Dmel\CG2701 (EG:95B7.9 protein) in Drosophila melanogaster [O76912]

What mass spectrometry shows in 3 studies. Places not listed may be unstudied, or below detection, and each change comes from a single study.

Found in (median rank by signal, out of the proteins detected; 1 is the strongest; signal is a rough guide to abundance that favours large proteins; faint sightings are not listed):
prepupa	no. 4200 of 6900 (1 study)

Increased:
POLγ exonuclease-deficient mtDNA mutator vs tamas wild-type control [fat body of third instar Drosophila melanogaster larvae]: 3.7× (n=4)
RpS3 heterozygous mutant vs wild type [wing imaginal discs of third-instar larvae of Drosophila melanogaster]: 1.8× (n=3)

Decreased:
additional heterozygous Xrp1 M2-73 mutation vs RpS3 heterozygous mutant alone [wing imaginal discs of third-instar larvae of Drosophila melanogaster]: 1.6× (n=3)